Proteins in pooled urine from healthy humans without kidney stones

Midstream random urine was collected from healthy people with no history of kidney stones. Each sample was centrifuged to remove cells and debris, then equal volumes were pooled, dialyzed and freeze-dried to recover the urinary proteins. The study set this proteome against one from calcium oxalate stone formers, to ask whether urinary proteins help or hinder crystal formation.

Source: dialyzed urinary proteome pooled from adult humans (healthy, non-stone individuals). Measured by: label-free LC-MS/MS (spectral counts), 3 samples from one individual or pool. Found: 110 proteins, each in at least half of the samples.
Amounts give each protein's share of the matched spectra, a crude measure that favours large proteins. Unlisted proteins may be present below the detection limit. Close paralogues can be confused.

ALB: 250000 ppm; UMOD: 87000 ppm; F2: 86000 ppm; AMBP: 58000 ppm; KNG1: 35000 ppm; SPP1: 29000 ppm; TF: 23000 ppm; IGHG1: 23000 ppm; ITIH4: 16000 ppm; PROZ: 15000 ppm; EGF: 15000 ppm.
HSPG2: 14000 ppm; PIGR: 14000 ppm; IGKV1-5: 14000 ppm; APOD: 13000 ppm; IGHA1: 13000 ppm; VASN: 12000 ppm; SERPINA1/SERPINA2: 12000 ppm; CD59: 11000 ppm; PTGDS: 10000 ppm; IGHG2: 10000 ppm; VTN: 9400 ppm.
PIK3IP1: 8400 ppm; AZGP1: 7900 ppm; IGLC6/IGLC2/IGLC3: 7700 ppm; AMY2A/AMY1B/AMY1C/…: 7400 ppm; AHSG: 7100 ppm; MASP2: 7000 ppm; KLK1: 6600 ppm; IGFBP7: 6400 ppm; SERPINA5: 6100 ppm; LGALS3BP: 6100 ppm; PSAP: 4900 ppm.
CLU: 4900 ppm; LMAN2: 4700 ppm; CD14: 4500 ppm; ORM1: 4400 ppm; IGLV2-18/IGLL5/IGLV1-44/…: 4400 ppm; RNASE1: 4000 ppm, found in 2 of 3; SERPING1: 3800 ppm; UBB/UBC/RPS27A/…: 3600 ppm; CDH1: 3500 ppm; HPX: 3500 ppm; GAA: 3200 ppm.
COL6A1: 3200 ppm; CUBN: 3200 ppm; FGA: 2900 ppm; ANPEP: 2800 ppm; APOH: 2800 ppm; SPRR3: 2800 ppm, found in 2 of 3; TFF2: 2700 ppm, found in 2 of 3; RNASE2: 2400 ppm; ANXA1: 2200 ppm; CP: 2100 ppm; EFEMP1: 1800 ppm.
CD44: 1700 ppm; JCHAIN: 1700 ppm; LRG1: 1600 ppm; PEBP1: 1600 ppm; DNASE1: 1500 ppm; B2M: 1500 ppm, found in 2 of 3; GPRC5C: 1400 ppm; REG1A/REG1B: 1400 ppm, found in 2 of 3; TTR: 1400 ppm; CST3: 1300 ppm; SERPINA3: 1300 ppm, found in 2 of 3.
CST6: 1200 ppm; IGHM: 1200 ppm; IGKV3D-20/IGKV3-20: 1200 ppm; KRT13: 1200 ppm; GNS: 1100 ppm; S100A8: 1100 ppm; FBN1: 1000 ppm; NID1: 1000 ppm, found in 2 of 3; AXL: 1000 ppm; KRT4/KRT73: 970 ppm; CSTA: 960 ppm.
VMO1: 910 ppm, found in 2 of 3; GC: 830 ppm; ROBO4: 810 ppm, found in 2 of 3; ORM2: 810 ppm, found in 2 of 3; DEFA1/DEFA3: 790 ppm, found in 2 of 3; C1RL: 740 ppm, found in 2 of 3; CLEC3B: 730 ppm, found in 2 of 3; RBP4: 730 ppm, found in 2 of 3; SLURP2: 640 ppm, found in 2 of 3; CDH13: 600 ppm, found in 2 of 3; MAN1A1: 590 ppm, found in 2 of 3.
PGLYRP1: 580 ppm; ACP3: 570 ppm, found in 2 of 3; ARSA: 570 ppm, found in 2 of 3; WFDC2: 540 ppm, found in 2 of 3; PGLYRP2: 530 ppm, found in 2 of 3; BHMT/BHMT2: 440 ppm, found in 2 of 3; A1BG: 440 ppm, found in 2 of 3; LRP2: 440 ppm, found in 2 of 3; APOA1: 430 ppm, found in 2 of 3; LDHA/LDHB/LDHC/…: 430 ppm, found in 2 of 3; APP: 380 ppm, found in 2 of 3.
CHMP5: 380 ppm, found in 2 of 3; QPCT: 370 ppm, found in 2 of 3; GOLM1: 360 ppm, found in 2 of 3; SOD3: 360 ppm, found in 2 of 3; S100A9: 300 ppm, found in 2 of 3; PGA4/PGA3/PGA5: 300 ppm; CD248: 290 ppm, found in 2 of 3; KRT8/KRT7/KRT76/…: 290 ppm, found in 2 of 3; CD55: 220 ppm, found in 2 of 3; CTSD: 220 ppm, found in 2 of 3; PRSS8: 220 ppm, found in 2 of 3.

Plasma proteins filtered by the kidney, led by albumin, sit alongside proteins made in the kidney and urinary tract, such as uromodulin (Tamm-Horsfall protein from the thick ascending limb). Several proteins near the top are known modulators of calcium oxalate crystals, including uromodulin, osteopontin, prothrombin (whose urinary fragment 1 is a crystal inhibitor) and bikunin (made from the AMBP precursor). Values are each protein's share of the spectra, not absolute amounts. Because the material was pooled across many donors, it shows an average profile rather than any one person's urine, and the three replicates are technical repeats of that one pool.